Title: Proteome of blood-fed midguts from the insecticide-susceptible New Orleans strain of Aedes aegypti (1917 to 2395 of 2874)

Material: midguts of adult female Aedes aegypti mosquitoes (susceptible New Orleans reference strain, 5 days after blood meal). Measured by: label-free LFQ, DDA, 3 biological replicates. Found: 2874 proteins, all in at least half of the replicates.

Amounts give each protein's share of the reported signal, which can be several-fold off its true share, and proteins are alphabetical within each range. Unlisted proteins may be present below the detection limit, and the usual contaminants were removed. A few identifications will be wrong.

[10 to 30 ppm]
symbol	protein id	protein name
110673979	Q17MC4	Uncharacterized protein
110680319	Q16W77	Brix domain-containing protein
110681137	Q17N55	Tr-type G domain-containing protein
23687501	Q1HQG9	Cytochrome c oxidase copper chaperone
23687581	J9HS06	U6 snRNA-associated Sm-like protein LSm6
23687739	J9HHX8	Late endosomal/lysosomal adaptor and MAPK and MTOR activator 5
5563671	Q17NY6	Ragulator complex protein LAMTOR1
5563704	Q17E72	Hydroxylysine kinase
5563706	Q17E61	Uncharacterized protein
5563782	Q0IFW2	Small ribosomal subunit protein mS33
5564024	Q16GS1	COP9 signalosome complex subunit 6
5564047	Q17DU6	NIF system FeS cluster assembly NifU N-terminal domain-containing protein
5564115	Q17DN6	Uncharacterized protein
5564467	Q17DD3	EF-hand domain-containing protein
5564525	Q16G81	Cytochrome c oxidase assembly protein COX20, mitochondrial
5564784	Q17CV6	Large ribosomal subunit protein uL30m
5564797	Q17CT1	Uncharacterized protein
5564975	Q17CL7	Transmembrane protein 186
5565270	Q1HQX8	SCF ubiquitin ligase Rbx1 component
5565415	Q17NN4	Ribosomal RNA-processing protein 43
5565440	Q17NL4	Uncharacterized protein
5565447	Q17NL0	DNA-directed RNA polymerases I, II, and III subunit RPABC3
5565494	Q17BV0	Coiled-coil and C2 domain-containing protein 1-like
5565516	Q16F80	DNA-directed RNA polymerases I and III subunit RPAC2
5565537	Q0IFH7	Probable glycerol kinase
5565647	Q17BN9	ADP-ribosylation factor 6
5565667	Q17BN5	Uncharacterized protein
5565726	Q17BH5	Uncharacterized protein
5566060	Q17B00	ER membrane protein complex subunit 10
5566074	Q16EQ6	Uncharacterized protein
5566081	Q17AX3	Large ribosomal subunit protein uL11m
5566140	Q17AS4	Uncharacterized protein
5566357	Q17AG0	Hepatocyte growth factor-regulated tyrosine kinase substrate
5566370	Q17AA0	Dynein light chain roadblock
5566398	Q17AC0	U6 snRNA-associated Sm-like protein LSm4
5566450	Q17A85	PDZ domain-containing protein
5566651	Q1HQJ2	Protein YIF1
5566864	Q17N27	Uncharacterized protein
5566937	Q178Z5	Nondiscriminating glutamyl-tRNA synthetase EARS2, mitochondrial
5566978	Q178X3	COP9 signalosome complex subunit 2
5567028	Q178W4	Uncharacterized protein
5567162	Q6Q9G4	DnaJ domain containing protein
5567260	Q178E3	Complex 1 LYR protein domain-containing protein
5567369	Q177S8	Uncharacterized protein
5567464	Q17MR0	Calcium channel flower
5567505	Q177J1	Uncharacterized protein
5567589	Q177D2	Synaptic plasticity regulator PANTS
5567889	Q176J6	Uncharacterized protein
5567988	Q176D0	Phosphorylase b kinase regulatory subunit
5568014	Q176B0	Uncharacterized protein
5568098	Q175W1	Uncharacterized protein
5568222	Q175H7	Uncharacterized protein
5568428	Q174N0	Dihydropteridine reductase
5568457	Q174K0	MD-2-related lipid-recognition domain-containing protein
5568560	Q17M79	Uncharacterized protein
5568654	Q173V3	Uncharacterized protein
5568843	Q173G7	Uncharacterized protein
5569167	Q0IEZ9	Uncharacterized protein
5569267	Q171V6	Uncharacterized protein
5569369	Q171Q8	DNA-directed RNA polymerases I and III subunit RPAC1
5569458	Q171H7	Uncharacterized protein
5569472	Q171G1	Uncharacterized protein
5569505	Q171D0	Uncharacterized protein
5569590	Q1HR37	Hypothetical conserved protein
5569635	Q8T9T9	Putative 30.5 kDa secreted protein
5569668	Q1HQF3	WW domain-containing oxidoreductase
5569735	Q170L1	Uncharacterized protein
5569797	Q17LN5	PBZ-type domain-containing protein
5569921	Q16ZZ3	Cytoplasmic FMR1-interacting protein
5569988	Q16ZT0	Transmembrane protein 208
5570002	Q17Q11	Mitochondrial import inner membrane translocase subunit TIM22
5570052	Q17PV7	Uncharacterized protein
5570059	Q17Q10	Uncharacterized protein
5570060	Q17LJ7	Uncharacterized protein
5570161	Q16ZN4	tRNA (adenine(58)-N(1))-methyltransferase catalytic subunit TRMT61A
5570310	Q16ZC1	ADP-ribosylhydrolase ARH3
5570338	Q17DC9	Cleavage and polyadenylation specificity factor subunit 5
5570500	Q17LB3	Mitochondrial enolase superfamily member 1
5570524	Q17LA8	Proteasome inhibitor PI31 subunit
5570575	Q16YX8	Reactive oxygen species modulator 1
5570654	Q16YQ1	Ubiquitin-like protein 5
5570801	Q16YE0	RCC1-like domain-containing protein
5570866	Q16Y76	Cyclin-dependent kinase 5 homolog
5570867	Q16Y75	Uncharacterized protein
5571084	Q16XP0	Uncharacterized protein
5571151	Q16XK7	Uncharacterized protein
5571189	Q16XF8	Acyltransferase
5571200	Q16XF2	Uncharacterized protein
5571203	Q16XE6	Sulfotransferase domain-containing protein
5571315	Q16X83	Uncharacterized protein
5571443	Q8T9V3	Putative 56.5 kDa secreted protein
5571449	Q16WV5	Uncharacterized protein
5571454	Q16WT5	uridine/cytidine kinase
5571539	Q16WQ8	Uncharacterized protein
5571687	Q16WI0	Uncharacterized protein
5572031	Q17PT5	Uncharacterized protein
5572091	Q0IEM0	GPI-anchor transamidase component GPAA1
5572232	Q16V69	Glyoxylate reductase/hydroxypyruvate reductase
5572690	Q16UB0	Pre-mRNA-processing-splicing factor 8
5572800	Q17JV7	Uncharacterized protein
5572929	Q16TS1	Uncharacterized protein
5573221	Q0IEJ7	Uncharacterized protein
5573252	Q16T93	Large ribosomal subunit protein mL62
5573260	Q16T85	ATP-binding cassette sub-family F member 3
5573313	Q16T33	Uncharacterized protein
5573417	Q17JB6	[acyl-carrier-protein] S-malonyltransferase
5573465	Q16SS0	Uncharacterized protein
5573540	Q16SH6	glutathione transferase
5573625	Q16SE7	Serine palmitoyltransferase 1
5573804	Q16S26	Glutaminyl-peptide cyclotransferase
5573862	Q16RY8	Uncharacterized protein
5574100	Q17IR8	COP9 signalosome complex subunit 3
5574138	Q16RH4	Uncharacterized protein
5574282	Q16R72	DnaJ homolog l(2)tid, mitochondrial
5574354	Q17IG8	Uncharacterized protein
5574369	Q16R36	DNA-directed RNA polymerases I, II, and III subunit RPABC1
5574394	Q16QZ9	Serine/threonine-protein kinase RIO2
5574412	Q16QY9	Mitochondrial chaperone BCS1
5574439	Q16QW0	Uncharacterized protein
5574452	Q16QU9	Uncharacterized protein
5574555	Q16QN6	Small nuclear ribonucleoprotein E
5574569	Q16QL8	Uncharacterized protein
5574647	Q16QG9	von Willebrand factor A domain-containing protein 8
5574706	Q16QB2	Uncharacterized protein
5574745	Q16Q70	116 kDa U5 small nuclear ribonucleoprotein component
5574810	Q17I30	Chitin-binding type-2 domain-containing protein
5574834	Q16Q31	Small nuclear ribonucleoprotein Sm D3
5575271	Q16P81	Enoyl-CoA hydratase domain-containing protein 3, mitochondrial
5575453	Q17HK2	Uncharacterized protein
5575571	Q17HJ3	Uncharacterized protein
5575750	Q17HE7	Uncharacterized protein
5575775	Q17HC6	Mff-like domain-containing protein
5575824	Q16N41	Uncharacterized protein
5575846	Q16N17	Uncharacterized protein
5575934	Q16V64	Uncharacterized protein
5576075	Q16MG4	NEDD8-activating enzyme E1 catalytic subunit
5576401	Q16LY2	Nucleoporin Nup133/Nup155-like N-terminal domain-containing protein
5576412	Q16LW1	Translation initiation factor eIF2B subunit delta
5576635	Q16LG6	Probable U2 small nuclear ribonucleoprotein A'
5576658	Q16LE3	Probable ribosome biogenesis protein RLP24
5576666	Q16LC6	Exonuclease 3'-5' domain-containing protein 2
5576713	Q16H40	RRM domain-containing protein
5576862	Q16KX6	Uncharacterized protein
5576878	Q0IGD1	NudC domain-containing protein 1
5577028	Q16KL9	aralkylamine N-acetyltransferase
5577083	Q0IE96	Uracil phosphoribosyltransferase homolog
5577325	Q17PC7	Uncharacterized protein
5577326	Q17PC6	Uncharacterized protein
5577346	Q1HQE6	Lipid droplet-associated hydrolase
5577678	Q16JJ2	Calcyclin-binding protein
5577894	Q16J85	Uncharacterized protein
5578149	Q16IV9	Cullin-1
5578589	Q16I71	Uncharacterized protein
5578827	Q16HY2	Uncharacterized protein
5578854	Q17EN8	Uncharacterized protein
5579050	Q16HL1	Probable ATP-dependent RNA helicase DDX46
5579150	Q16HH3	Uncharacterized protein
5579923	Q174U0	ABC1 atypical kinase-like domain-containing protein
5580062	Q17J51	Uncharacterized protein
5580068	Q17J53	Uncharacterized protein
5580243	Q16ME9	Cytochrome c oxidase assembly factor 5
5580255	Q0IEA0	E3 ubiquitin-protein ligase CHIP
AAEL000279	Q17PR2	Peptide deformylase
AAEL000639	Q17NN8	Polypeptide N-acetylgalactosaminyltransferase
AAEL000673	Q17NP0	ATP-dependent (S)-NAD(P)H-hydrate dehydratase
AAEL001353	Q17LI3	AAEL001353-PA
AAEL001446	Q17L70	AAEL001446-PA
AAEL002771	Q17H68	AAEL002771-PA
AAEL002874	Q17GW6	NAD(P)H-hydrate epimerase
AAEL003106	Q17GE1	AAEL003106-PA
AAEL005425	Q17A59	AAEL005425-PA
AAEL005532	Q179S5	AAEL005532-PA
AAEL005598	Q179K0	AAEL005598-PA
AAEL006744	Q174Z4	AAEL006744-PA
AAEL007082	Q0IF29	AAEL007082-PA
AAEL008634	Q16Y83	Mitogen-activated protein kinase
AAEL008679	Q16Y34	Alpha-tubulin N-acetyltransferase
AAEL009249	Q16WE1	Coronin
AAEL009470	Q16VR7	AAEL009470-PA
AAEL009824	Q16UQ9	AAEL009824-PA
AAEL010101	Q16TX0	AAEL010101-PA
AAEL010235	O01949	Aegyptin
AAEL010476	Q16SV0	AAEL010476-PA
AAEL010742	Q16S14	Elongation factor G, mitochondrial
AAEL011146	Q16QX8	AAEL011146-PA
AAEL012261	Q16ML2	Probable cytosolic Fe-S cluster assembly factor AAEL012261
AAEL013697	Q16IF0	AAEL013697-PA
AAEL014352	Q16GK4	AAEL014352-PA
AAEL801117_b	Q16H20	AAEL003084-PA
AAEL801257	Q17FW8	Ubiquitin-like domain-containing CTD phosphatase 1
AaeL_AAEL000001	Q0C738	AAEL000001-PA
AaeL_AAEL000020	Q0C779	AAEL000020-PA
AaeL_AAEL000271	Q17PL9	folate gamma-glutamyl hydrolase
AaeL_AAEL000370	Q17PF0	Acyl-coenzyme A oxidase
AaeL_AAEL000622	Q17NS6	AAEL000622-PA
AaeL_AAEL000687	Q17NF9	UDP-glucuronosyltransferase
AaeL_AAEL000707	Q17NH7	AAEL000707-PA
AaeL_AAEL000750	Q17NB6	AAEL000750-PA
AaeL_AAEL000752	Q17NA7	AAEL000752-PA
AaeL_AAEL000782	Q17N90	AAEL000782-PA
AaeL_AAEL000800	Q17N24	Dipeptidase
AaeL_AAEL000848	Q17N51	AAEL000848-PA
AaeL_AAEL000852	Q17N54	Peptidyl-prolyl cis-trans isomerase
AaeL_AAEL001066	Q17MC9	Large ribosomal subunit protein uL22m
AaeL_AAEL001092	Q17M97	Uridine diphosphate glucose pyrophosphatase NUDT14
AaeL_AAEL001102	Q1HQJ8	Adenosine kinase
AaeL_AAEL001104	Q17M42	AAEL001104-PA
AaeL_AAEL001177	Q17M28	Signal recognition particle 14 kDa protein
AaeL_AAEL001182	Q17M03	Serine/threonine-protein phosphatase 2A activator
AaeL_AAEL001188	Q17LZ4	AAEL001188-PA
AaeL_AAEL001200	Q17LX8	AAEL001200-PA
AaeL_AAEL001238	Q17LU6	HEAT repeat-containing protein 1
AaeL_AAEL001245	Q17LS7	AAEL001245-PA
AaeL_AAEL001277	Q17LR3	AAEL001277-PA
AaeL_AAEL001397	Q17L93	DIS3-like exonuclease 2
AaeL_AAEL001462	Q17L51	protein-serine/threonine phosphatase
AaeL_AAEL001477	Q17L45	AAEL001477-PA
AaeL_AAEL001526	Q17KZ9	AAEL001526-PA
AaeL_AAEL001549	Q17KS0	AAEL001549-PA
AaeL_AAEL001574	Q17KS9	Septin
AaeL_AAEL001582	Q17KS2	AAEL001582-PA
AaeL_AAEL001622	Q17KN4	mitogen-activated protein kinase kinase
AaeL_AAEL001845	Q17JY1	Sepiapterin reductase
AaeL_AAEL001852	Q17G53	AAEL001852-PA
AaeL_AAEL001940	Q17JP6	Phosphatidate cytidylyltransferase
AaeL_AAEL001942	Q17JQ4	Probable tRNA N6-adenosine threonylcarbamoyltransferase
AaeL_AAEL001950	Q17JR8	AAEL001950-PA
AaeL_AAEL001997	Q17JM7	AAEL001997-PA
AaeL_AAEL002002	Q17JG5	Small ribosomal subunit protein mS40
AaeL_AAEL002019	Q17JF2	AAEL002019-PA
AaeL_AAEL002076	Q16VF2	Mitochondrial import receptor subunit TOM7 homolog
AaeL_AAEL002115	Q17J87	AAEL002115-PA
AaeL_AAEL002216	Q17IU7	5'-AMP-activated protein kinase subunit beta-1
AaeL_AAEL002267	Q17IS6	AAEL002267-PA
AaeL_AAEL002339	Q17II0	AAEL002339-PA
AaeL_AAEL002345	Q17IH3	E3 ubiquitin-protein ligase listerin
AaeL_AAEL002418	Q17I88	Large ribosomal subunit protein bL27m
AaeL_AAEL002432	Q17IA3	FXNA-like protease
AaeL_AAEL002774	Q17H17	AAEL002774-PB
AaeL_AAEL002812	Q17H22	AAEL002812-PA
AaeL_AAEL002885	Q17GR4	Protein kinase C
AaeL_AAEL002913	Q17GS0	AAEL002913-PA
AaeL_AAEL002948	Q17GN6	ferroxidase
AaeL_AAEL003086	Q0IG95	AAEL003086-PA
AaeL_AAEL003194	Q17G59	AAEL003194-PA
AaeL_AAEL003210	Q17FZ6	Tetraspanin
AaeL_AAEL003382	Q17FJ3	AAEL003382-PA
AaeL_AAEL003416	Q17FH9	Sorting nexin
AaeL_AAEL003493	Q17F79	AAEL003493-PA
AaeL_AAEL003509	Q0IG44	AAEL003509-PA
AaeL_AAEL003581	Q17F21	Amidophosphoribosyltransferase
AaeL_AAEL003597	Q17F18	AAEL003597-PA
AaeL_AAEL003605	Q17F20	Splicing factor 3B subunit 1
AaeL_AAEL003654	Q17EU7	tRNA (adenine(58)-N(1))-methyltransferase non-catalytic subunit TRM6
AaeL_AAEL003781	Q17EH3	Zinc carboxypeptidase A 1
AaeL_AAEL003887	Q17E85	Vacuolar protein sorting-associated protein 11 homolog
AaeL_AAEL003907	Q17E52	RING-type E3 ubiquitin transferase
AaeL_AAEL003923	Q0IFX4	AAEL003923-PA
AaeL_AAEL003952	Q17E34	AAEL003952-PA
AaeL_AAEL004068	Q17DS7	AAEL004068-PA
AaeL_AAEL004242	Q17DF4	AAEL004242-PA
AaeL_AAEL004329	Q17D49	Rab proteins geranylgeranyltransferase component A
AaeL_AAEL004358	Q17CZ4	AAEL004358-PA
AaeL_AAEL004364	Q17D07	AAEL004364-PA
AaeL_AAEL004409	Q17CX2	AAEL004409-PA
AaeL_AAEL004412	Q17CW6	AAEL004412-PA
AaeL_AAEL004493	Q0IFN5	Pre-rRNA-processing protein TSR1 homolog
AaeL_AAEL004501	Q0IFM6	S-adenosylmethionine synthase
AaeL_AAEL004526	Q17CL8	AAEL004526-PA
AaeL_AAEL004538	Q17CM9	Polypeptide N-acetylgalactosaminyltransferase
AaeL_AAEL004554	Q17CI2	AAEL004554-PC
AaeL_AAEL004586	Q17CE9	Histone deacetylase
AaeL_AAEL004658	Q17C64	AAEL004658-PA
AaeL_AAEL004668	Q17C73	Septin
AaeL_AAEL004784	Q17BZ6	Enoyl-CoA delta isomerase 1, mitochondrial
AaeL_AAEL004818	Q17BU6	AAEL004818-PA
AaeL_AAEL004967	Q17BI6	Inositol-1-monophosphatase
AaeL_AAEL005054	Q17B69	3'(2'),5'-bisphosphate nucleotidase 1
AaeL_AAEL005163	Q17AX1	60S ribosome subunit biogenesis protein NIP7 homolog
AaeL_AAEL005175	Q17AT3	phosphatidate phosphatase
AaeL_AAEL005214	Q17AP3	AAEL005214-PA
AaeL_AAEL005317	Q17AE7	AAEL005317-PA
AaeL_AAEL005318	Q17AF1	AAEL005318-PA
AaeL_AAEL005323	Q17AE6	AAEL005323-PA
AaeL_AAEL005413	Q17A31	AAEL005413-PA
AaeL_AAEL005499	Q179U3	AAEL005499-PA
AaeL_AAEL005628	Q0IFE8	RNA-binding protein NOB1
AaeL_AAEL005636	Q0IFF3	Translation initiation factor eIF2B subunit epsilon
AaeL_AAEL005667	Q179D0	AAEL005667-PA
AaeL_AAEL005816	Q178Q5	AAEL005816-PA
AaeL_AAEL005825	Q1HQF9	Translation initiation factor eIF2B subunit beta
AaeL_AAEL005937	Q178E9	AAEL005937-PA
AaeL_AAEL005975	Q177Z6	AAEL005975-PB
AaeL_AAEL005990	Q177Y1	AAEL005990-PA
AaeL_AAEL006000	Q177W2	
AaeL_AAEL006012	Q177W1	AAEL006012-PA
AaeL_AAEL006049	Q1DGH1	Small ribosomal subunit protein uS10m
AaeL_AAEL006056	Q177R9	Nuclear protein localization protein 4 homolog
AaeL_AAEL006066	Q177N9	peptidyl-tRNA hydrolase
AaeL_AAEL006081	Q177M9	AAEL006081-PA
AaeL_AAEL006221	Q176Z1	non-specific serine/threonine protein kinase
AaeL_AAEL006307	Q176P0	AAEL006307-PA
AaeL_AAEL006309	Q176N0	AAEL006309-PB
AaeL_AAEL006311	Q176N9	AAEL006311-PA
AaeL_AAEL006322	Q176N6	AAEL006322-PB
AaeL_AAEL006367	Q176G1	AAEL006367-PA
AaeL_AAEL006464	Q176B7	AAEL006464-PA
AaeL_AAEL006568	Q175R9	limulus clotting factor C
AaeL_AAEL006599	Q175P4	E3 ubiquitin-protein ligase listerin
AaeL_AAEL006610	Q175N6	AAEL006610-PA
AaeL_AAEL006611	Q175K6	ER membrane protein complex subunit 3
AaeL_AAEL006621	Q175L5	AAEL006621-PA
AaeL_AAEL006630	Q175M9	AAEL006630-PA
AaeL_AAEL006697	Q175D0	AAEL006697-PA
AaeL_AAEL006699	Q175E0	AAEL006699-PA
AaeL_AAEL006702	Q175E1	AAEL006702-PB
AaeL_AAEL006710	Q175B9	AAEL006710-PA
AaeL_AAEL006731	Q174X2	AAEL006731-PA
AaeL_AAEL006917	Q174F8	AAEL006917-PA
AaeL_AAEL006931	Q174D5	AAEL006931-PA
AaeL_AAEL006966	Q173Z1	AAEL006966-PB
AaeL_AAEL007091	Q0IF28	AAEL007091-PA
AaeL_AAEL007113	Q173K3	AAEL007113-PA
AaeL_AAEL007151	Q173G1	AAEL007151-PA
AaeL_AAEL007153	Q173G6	Non-specific serine/threonine protein kinase
AaeL_AAEL007158	Q173H1	AAEL007158-PC
AaeL_AAEL007229	Q172Y9	Derlin
AaeL_AAEL007326	Q172M3	AAEL007326-PA
AaeL_AAEL007408	Q172F0	AAEL007408-PA
AaeL_AAEL007463	Q172A1	AAEL007463-PA
AaeL_AAEL007498	Q171Z3	AAEL007498-PA
AaeL_AAEL007662	Q171G6	Casein kinase I isoform alpha
AaeL_AAEL007693	Q171D6	AAEL007693-PA
AaeL_AAEL007694	Q171D4	AAEL007694-PA
AaeL_AAEL007710	Q171B5	Ubiquitin thioesterase
AaeL_AAEL007762	Q170X2	Large ribosomal subunit protein mL40
AaeL_AAEL007884	Q170J9	AAEL007884-PA
AaeL_AAEL007885	Q170L7	AAEL007885-PA
AaeL_AAEL007942	Q170E9	AAEL007942-PA
AaeL_AAEL007950	Q170D4	AAEL007950-PA
AaeL_AAEL008025	Q16ZX9	AAEL008025-PA
AaeL_AAEL008080	Q16ZR0	AAEL008080-PA
AaeL_AAEL008149	Q16ZN0	AAEL008149-PA
AaeL_AAEL008331	Q16Z46	AAEL008331-PA
AaeL_AAEL008340	Q16Z16	AAEL008340-PA
AaeL_AAEL008374	Q16Z11	HECT-type E3 ubiquitin transferase
AaeL_AAEL008393	Q16YY0	Phosphatidylserine synthase
AaeL_AAEL008469	Q16YP0	AAEL008469-PA
AaeL_AAEL008512	Q16YK0	AAEL008512-PA
AaeL_AAEL008572	Q16YD3	AAEL008572-PA
AaeL_AAEL008588	Q16YE3	Innexin
AaeL_AAEL008615	Q16Y96	AAEL008615-PA
AaeL_AAEL008642	Q16Y78	AAEL008642-PA
AaeL_AAEL008657	Q16Y51	AAEL008657-PA
AaeL_AAEL008676	Q16Y30	Acylglycerol kinase, mitochondrial
AaeL_AAEL008714	Q16Y01	AAEL008714-PA
AaeL_AAEL008741	Q16XY2	Exportin-2
AaeL_AAEL008813	Q16XR3	AAEL008813-PA
AaeL_AAEL008864	Q16XI5	AAEL008864-PA
AaeL_AAEL008905	Q16XE7	AAEL008905-PA
AaeL_AAEL009040	Q16X02	AAEL009040-PA
AaeL_AAEL009084	Q16WV2	Protein KRI1 homolog
AaeL_AAEL009173	Q16WM8	AAEL009173-PA
AaeL_AAEL009228	Q16WH1	AAEL009228-PA
AaeL_AAEL009272	Q16WB1	Protein KTI12 homolog
AaeL_AAEL009298	Q16WA2	N-acetylneuraminate lyase
AaeL_AAEL009303	Q16W91	AAEL009303-PA
AaeL_AAEL009304	Q16WA7	AAEL009304-PA
AaeL_AAEL009305	Q16W69	AAEL009305-PA
AaeL_AAEL009308	Q16W76	AAEL009308-PA
AaeL_AAEL009323	Q16W63	Carbonic anhydrase
AaeL_AAEL009336	J9HG30	AAEL009336-PB
AaeL_AAEL009431	Q16VU4	Large ribosomal subunit protein uL10m
AaeL_AAEL009436	Q16VS8	superoxide dismutase
AaeL_AAEL009674	Q16V67	AAEL009674-PA
AaeL_AAEL009678	Q16V71	AAEL009678-PA
AaeL_AAEL009706	Q16V35	AAEL009706-PA
AaeL_AAEL009708	Q16V30	AAEL009708-PA
AaeL_AAEL009738	Q16V05	AAEL009738-PA
AaeL_AAEL009879	J9HG68	AAEL009879-PB
AaeL_AAEL009894	Q16UI8	AAEL009894-PA
AaeL_AAEL009981	Q16U88	AAEL009981-PA
AaeL_AAEL009984	Q16U89	AAEL009984-PA
AaeL_AAEL009992	Q16U81	AAEL009992-PA
AaeL_AAEL010007	Q16U73	Exosome complex component 10 homolog
AaeL_AAEL010073	Q16TZ8	AAEL010073-PA
AaeL_AAEL010112	Q16TW4	AAEL010112-PA
AaeL_AAEL010178	Q16TQ4	AAEL010178-PA
AaeL_AAEL010223	Q16TJ5	phosphatidylserine decarboxylase
AaeL_AAEL010241	Q16TH8	AAEL010241-PA
AaeL_AAEL010348	Q16TA1	AAEL010348-PA
AaeL_AAEL010372	Q16T45	AAEL010372-PA
AaeL_AAEL010402	Q16T16	RNA helicase
AaeL_AAEL010509	Q16SS6	AAEL010509-PA
AaeL_AAEL010512	Q16SR5	AAEL010512-PA
AaeL_AAEL010527	Q16SQ0	AAEL010527-PA
AaeL_AAEL010565	Q16SK5	AAEL010565-PA
AaeL_AAEL010586	Q16RD5	Coiled-coil domain-containing protein 25
AaeL_AAEL010621	Q16SE1	AAEL010621-PA
AaeL_AAEL010652	Q16S94	AAEL010652-PA
AaeL_AAEL010689	Q16S70	Dymeclin
AaeL_AAEL010885	Q16RN2	AAEL010885-PA
AaeL_AAEL010939	Q16RJ9	Pyridoxal-dependent decarboxylase domain-containing protein 1
AaeL_AAEL010948	Q16RH1	AAEL010948-PA
AaeL_AAEL011091	Q16R16	Cytoplasmic phosphatidylinositol transfer protein 1
AaeL_AAEL011143	Q16QX7	ubiquitinyl hydrolase 1
AaeL_AAEL011187	Q16QS5	U5 small nuclear ribonucleoprotein 200 kDa helicase
AaeL_AAEL011319	Q16QD9	AAEL011319-PA
AaeL_AAEL011380	Q16Q61	AAEL011380-PA
AaeL_AAEL011442	Q16Q28	Translation initiation factor eIF2B subunit gamma
AaeL_AAEL011479	Q16PZ2	AAEL011479-PA
AaeL_AAEL011556	Q16PQ7	Vacuolar protein-sorting-associated protein 36
AaeL_AAEL011565	Q16PP6	AAEL011565-PA
AaeL_AAEL011693	Q16PB6	Protein DIS3 homolog
AaeL_AAEL011753	Q16P61	AAEL011753-PA
AaeL_AAEL011755	Q16P51	AAEL011755-PA
AaeL_AAEL011817	Q16NZ5	DNA helicase
AaeL_AAEL011963	Q16NI5	AAEL011963-PA
AaeL_AAEL012004	Q16NE5	AAEL012004-PA
AaeL_AAEL012016	Q16NC8	Transmembrane 9 superfamily member
AaeL_AAEL012046	Q16N99	AAEL012046-PA
AaeL_AAEL012108	Q16N32	Protein NATD1
AaeL_AAEL012260	Q16MM2	AAEL012260-PA
AaeL_AAEL012273	Q16MK4	AAEL012273-PA
AaeL_AAEL012325	Q16ME7	AAEL012325-PA
AaeL_AAEL012348	Q16EE4	AAEL012348-PA
AaeL_AAEL012408	Q16EW2	Large ribosomal subunit protein mL53
AaeL_AAEL012441	Q16M26	AAEL012441-PA
AaeL_AAEL012460	Q16M15	AAEL012460-PA
AaeL_AAEL012513	Q16LV3	AAEL012513-PA
AaeL_AAEL012515	Q16LW0	AAEL012515-PA
AaeL_AAEL012581	Q16LP6	Guanosine-3',5'-bis(diphosphate) 3'-pyrophosphohydrolase MESH1
AaeL_AAEL012607	Q16LL8	AAEL012607-PA
AaeL_AAEL012779	Q16L30	Aminopeptidase
AaeL_AAEL012816	Q16KZ9	AAEL012816-PA
AaeL_AAEL012874	Q16KT2	Exosome complex component RRP4
AaeL_AAEL012885	Q16KT3	AAEL012885-PA
AaeL_AAEL012939	Q16KM4	AAEL012939-PA
AaeL_AAEL013049	Q16KC3	Nitrilase and fragile histidine triad fusion protein NitFhit
AaeL_AAEL013136	Q16K27	AAEL013136-PA
AaeL_AAEL013539	Q16IU8	AAEL013539-PA
AaeL_AAEL013684	Q16IG3	AAEL013684-PA
AaeL_AAEL013788	Q16I58	AAEL013788-PA
AaeL_AAEL013818	Q16I26	Splicing factor 3A subunit 1
AaeL_AAEL013892	Q16HV4	AAEL013892-PA
AaeL_AAEL014014	Q16HI7	Ketimine reductase mu-crystallin
AaeL_AAEL014132	Q16H74	AAEL014132-PA
AaeL_AAEL014215	Q16GY7	AAEL014215-PA
AaeL_AAEL014217	Q16GY8	Nicotinate phosphoribosyltransferase
AaeL_AAEL014323	Q16GN2	Vacuolar protein sorting-associated protein 26
AaeL_AAEL014335	Q16GL9	AAEL014335-PA
AaeL_AAEL014529	Q16G44	AAEL014529-PA
AaeL_AAEL014630	Q16FU7	Cytochrome c heme lyase
AaeL_AAEL014750	Q16FI2	AAEL014750-PA
AaeL_AAEL014847	Q16FA2	Innexin
AaeL_AAEL014931	Q16F20	ADP-ribosyl cyclase/cyclic ADP-ribose hydrolase
AaeL_AAEL014957	Q16EZ5	AAEL014957-PA
AaeL_AAEL014998	Q16EV9	BCL2-associated athanogene 6
AaeL_AAEL015260	Q16ED2	AAEL015260-PA
AaeL_AAEL015438	Q17IJ3	Mannose-6-phosphate isomerase
AaeL_AAEL017012	J9HTT6	AAEL017012-PA
AaeL_AAEL017164	J9HHQ4	Cleavage and polyadenylation specificity factor subunit 6
AaeL_AAEL017526	J9EB85	AAEL017526-PA
arm	Q17GS9	Armadillo segment polarity protein
CHYM1	Q16900	
coq5	Q17PW7	2-methoxy-6-polyprenyl-1,4-benzoquinol methylase, mitochondrial
CRALBP2	Q95P61	CRALBP isoform 2
CYP9M6v4	Q17LK4	Cytochrome P450
GSTD1	J9HXZ8	glutathione transferase
GSTD4	Q17MB8	AAEL001054-PA
GSTT3	Q16X21	glutathione transferase
hook	Q17AF4	Protein hook
IAP1	Q16WV1	AAEL009074-PA
LSM8	Q17E06	U6 snRNA-associated Sm-like protein LSm8
Nubp2	Q16H50	Cytosolic Fe-S cluster assembly factor Nubp2 homolog
PPO3	Q16P46	
psidin	Q17DK2	Phagocyte signaling-impaired protein
spn-E	Q16JS8	Probable ATP-dependent RNA helicase spindle-E
SRPN20	Q17HE2	AAEL002720-PA